Title: GINS4 – DNA replication complex GINS protein SLD5, Chlorocebus sabaeus

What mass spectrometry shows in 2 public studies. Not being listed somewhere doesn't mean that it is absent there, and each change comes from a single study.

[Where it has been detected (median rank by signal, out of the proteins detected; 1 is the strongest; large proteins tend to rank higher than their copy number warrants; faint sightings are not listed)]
Vero E6 cells: rank 2900 of 6100 (1 study)
Vero E6 cells (Chlorocebus sabaeus with Severe acute respiratory syndrome coronavirus 2): rank 3000 of 6100 (1 study)
COS-7 cells: rank 4000 of 7900 (1 study)